Title: ERBIN, Erbb2 interacting protein, Gallus gallus [A0A1D5P2M9]

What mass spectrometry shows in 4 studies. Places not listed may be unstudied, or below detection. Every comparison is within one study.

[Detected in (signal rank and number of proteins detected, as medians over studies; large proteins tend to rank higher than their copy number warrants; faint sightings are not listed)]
bursa of Fabricius (Gallus gallus with Reticuloendotheliosis virus) — #1500 of 5600 (1 study)
chondrogenic micromass culture — #3200 of 5900 (1 study)

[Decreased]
chondrogenic micromass cultures from chicken embryonic limb bud chondroprogenitor cells | day 15 vs day 1 of chondrogenic culture | 11× (n=3)

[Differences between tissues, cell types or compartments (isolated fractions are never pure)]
Gallus gallus embryo cells | migrasomes (collagen) vs cell body | 1.4× higher (n=3)

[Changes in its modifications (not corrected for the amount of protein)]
S839 phosphorylation (A0A1D5P2M9): chicken embryos (blastoderm) | diapause (cold storage at 16 °C for about a week) vs fresh | 1.5× higher (n=3)
S839 phosphorylation (A0A1D5P2M9): chicken embryos (blastoderm) | 4 h incubation at 37.8 °C vs diapause | 1.5× lower (n=3)
S865 phosphorylation (A0A1D5P2M9): chicken embryos (blastoderm) | 4 h incubation at 37.8 °C vs diapause | 1.4× higher (n=3)